**proC Pyrroline-5-carboxylate reductase, Escherichia coli**

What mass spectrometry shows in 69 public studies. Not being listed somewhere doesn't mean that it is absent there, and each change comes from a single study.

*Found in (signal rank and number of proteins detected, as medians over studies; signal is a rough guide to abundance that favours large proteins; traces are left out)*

• cultured cells (Escherichia coli with Escherichia phage hildybeyeler); no. 540 of 2400 (1 study)
• cultured cells (Escherichia coli with Piromyces finnis); no. 590 of 1600 (1 study)
• cultured cells; no. 660 of 1800 (60 studies, middle half 480 to 750)
• biofilm; no. 770 of 2100 (2 studies, 690 to 850)
• cultured cells (Escherichia coli with Escherichia virus T7); no. 880 of 2700 (1 study)
• adhered cells; no. 610 of 950 (1 study)

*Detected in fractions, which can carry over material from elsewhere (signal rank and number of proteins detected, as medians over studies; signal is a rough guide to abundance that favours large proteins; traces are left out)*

• cultured cells, soluble high molecular weight fraction; no. 150 of 1800 (1 study)
• cultured cells, soluble fraction; no. 580 of 2100 (1 study)

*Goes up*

• periplasmic hGH production (OmpA signal peptide) vs empty vector — Escherichia coli W3110 Δrha cells carrying a rhamnose-inducible expression vector, grown in LB — 1.5× (n=3)
• periplasmic hGH production (PhoA signal peptide) vs empty vector — Escherichia coli W3110 Δrha cells carrying a rhamnose-inducible expression vector, grown in LB — 1.9× (n=3)
• stationary phase (22 h) vs exponential phase (3 h) — Escherichia coli BLR(DE3) cells grown in Luria Bertani broth — 2.4× (n=5)

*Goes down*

• fur deletion vs wild type, anaerobic growth — uropathogenic Escherichia coli CFT073 cells grown in MOPS glucose minimal medium — 1.5× (n=3)
• fur deletion vs wild type, anaerobic growth — Escherichia coli K-12 MG1655 cells grown in MOPS glucose minimal medium — 1.6× (n=3)
• 90 min outgrowth vs stationary phase (0 min) — Escherichia coli K-12 cells growing in LB — 4.1× (n=2)
• hfq deletion vs wild type — Escherichia coli K-12 MG1655 cells grown in Gutnick minimal medium and nitrogen-starved for 24 h — 1.4× (n=3)
• evolved K4Me2 vs K4e parental strain — engineered formatotrophic Escherichia coli K4 strains — 1.5× (n=3)
• strain LY177 vs strain BW25113, both in glucose — Escherichia coli cells grown in M9 minimal medium — 1.5× (n=3)
• 0.5 mM IPTG vs no IPTG, phaB plasmid — engineered E. coli strain MX203 cultures — 2.1× (n=3)

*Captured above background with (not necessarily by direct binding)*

• phosphohistidine analog probe pull-down vs methyl control probe pull-down — photoaffinity probe streptavidin pull-downs from Escherichia coli K-12 lysate — 120× (n=3)

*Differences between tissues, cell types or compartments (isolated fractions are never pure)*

• Tris/Triton X-100-soluble fraction vs Tris-soluble fraction — Escherichia coli K-12 MG1655 cells grown in LB to early stationary phase — quantified only in Tris-soluble (n=3)